**Schizosaccharomyces pombe tim23 – Mitochondrial import inner membrane translocase subunit tim23**

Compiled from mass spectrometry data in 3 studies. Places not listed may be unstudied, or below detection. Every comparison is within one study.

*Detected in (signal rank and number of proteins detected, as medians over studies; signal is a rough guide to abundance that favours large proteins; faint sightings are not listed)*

* cultured cells — rank 1500 of 2400 (2 studies, 1300 to 1600)

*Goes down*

* Schizosaccharomyces pombe whole-cell lysates; phosphate-free medium for 4 h vs before starvation: 1.3x
* Schizosaccharomyces pombe whole-cell lysates; phosphate-free medium for 8 h vs before starvation: 1.6x
* Schizosaccharomyces pombe whole-cell lysates; phosphate-free medium for 12 h vs before starvation: 1.7x
* Schizosaccharomyces pombe whole-cell lysates; phosphate-free medium for 24 h vs before starvation: 1.9x